# Hk3 Hexokinase-3 in Rattus norvegicus

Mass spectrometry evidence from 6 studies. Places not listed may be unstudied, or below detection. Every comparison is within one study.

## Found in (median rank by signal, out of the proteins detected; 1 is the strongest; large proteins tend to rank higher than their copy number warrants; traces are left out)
- NR8383 cells  #150 of 3700 (2 studies, 89 to 200)
- NR8383 macrophages  #120 of 1300 (1 study)
- biotube graft  #250 of 1600 (1 study)

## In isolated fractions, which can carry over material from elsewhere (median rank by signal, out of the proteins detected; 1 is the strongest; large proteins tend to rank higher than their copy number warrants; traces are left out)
- NR8383 cells, culture medium  #130 of 780 (1 study)

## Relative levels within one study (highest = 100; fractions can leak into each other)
- microvascular fragment spheroids 100, angiotumoroids 71

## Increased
- angiotumoroids of primary rat breast tumor cells co-cultured with adipose-derived microvascular fragments in low-attachment culture vs spheroids of primary rat breast tumor cells grown in low-attachment culture; angiotumoroid (tumor cells plus microvascular fragments) vs tumor cell spheroid: quantified only in Angiotumoroid (n=4)
- lung tissue of rats; 3 h after oleic acid vs before treatment: 3.4-fold (n=3)
- lung tissue of rats; 6 h after oleic acid vs before treatment: 2.8-fold (n=3)
- lung tissue of rats; 24 h after oleic acid vs before treatment: 2.1-fold (n=3)